**5563946 – Replication protein A C-terminal domain-containing protein, Aedes aegypti [Q16GV5]**

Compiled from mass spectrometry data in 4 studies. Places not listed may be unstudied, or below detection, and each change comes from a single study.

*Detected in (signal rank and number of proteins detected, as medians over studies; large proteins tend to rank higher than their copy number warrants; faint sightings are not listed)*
embryo (Aedes aegypti with Wolbachia pipientis)	rank 480 of 1000 (1 study)
larva	rank 540 of 860 (1 study)
Aag-2 cells	rank 810 of 1400 (1 study)
midgut	rank 1900 of 2900 (1 study)

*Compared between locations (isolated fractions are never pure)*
early embryo vs testis, in Aedes aegypti: 6.8-fold higher (n=3)